# Gkn2 – Gastrokine-2 in Mus musculus [Q9CQS6]

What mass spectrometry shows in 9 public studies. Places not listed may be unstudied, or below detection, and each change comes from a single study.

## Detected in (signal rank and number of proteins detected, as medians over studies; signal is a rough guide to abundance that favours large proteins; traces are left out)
gastric epithelial cells [#11 of 4400 (1 study)]
stomach [#39 of 7700 (3 studies, 33 to 150)]
intestine [#5300 of 8000 (1 study)]

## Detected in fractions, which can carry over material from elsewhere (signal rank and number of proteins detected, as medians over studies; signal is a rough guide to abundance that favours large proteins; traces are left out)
blood serum, depleted of abundant proteins [#410 of 1700 (2 studies, 210 to 620)]
8661 pancreatic cancer cells, culture medium [#630 of 2600 (1 study)]

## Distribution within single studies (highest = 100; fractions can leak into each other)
stomach 100

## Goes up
24 h starvation vs untreated — cultured Kras-driven mouse cancer cells (PMXS vector control line) — 1.7x (n=3)
proximal tubule megalin deletion vs Cre-negative control, before cardiac arrest and CPR — 24 h urine collections from adult LRP2(fl/fl);apoE-Cre mice — 22x (n=2)